LOC100794269 (Peptidase A1 domain-containing protein) in Glycine max

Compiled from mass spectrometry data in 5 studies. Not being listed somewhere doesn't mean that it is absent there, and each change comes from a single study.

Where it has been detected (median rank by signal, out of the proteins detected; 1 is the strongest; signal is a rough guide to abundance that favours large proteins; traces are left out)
• radicle — no. 830 of 3100 (1 study)
• root — no. 1300 of 5500 (1 study)
• leaf — no. 2100 of 7200 (1 study)
• alternative protein food — no. 2200 of 4300 (1 study)
• seed — no. 2200 of 3500 (1 study)